**TG 16:0_18:2_14:0**

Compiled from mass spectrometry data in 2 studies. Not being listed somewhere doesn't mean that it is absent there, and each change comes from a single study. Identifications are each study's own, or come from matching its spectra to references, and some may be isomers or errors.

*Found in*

U2OS cells (Homo sapiens)  1 study
lung (Mus musculus)  1 study
lung (Mus musculus with Mycobacterium tuberculosis)  1 study

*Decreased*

12 weeks after Mycobacterium tuberculosis infection vs uninfected [lung of adult female BALB/c mice]: 1.5-fold (n=5)